## Probable transcriptional repressor protein (SCO6008) in Streptomyces coelicolor

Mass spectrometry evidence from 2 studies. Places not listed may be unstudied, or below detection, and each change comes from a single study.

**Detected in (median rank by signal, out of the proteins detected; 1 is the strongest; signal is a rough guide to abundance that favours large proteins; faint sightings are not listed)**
• cultured cells — no. 550 of 1800 (2 studies, 280 to 820)

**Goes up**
• M1152 vs M145 at 33 h after inoculation [mycelium of Streptomyces coelicolor M1152 from batch fermentations vs mycelium of Streptomyces coelicolor M145 from batch fermentations]: 5.4x (n=3)

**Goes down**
• 65 h vs 33 h after inoculation (after vs before phosphate depletion) [mycelium of Streptomyces coelicolor M1152 from batch fermentations]: 10x (n=3)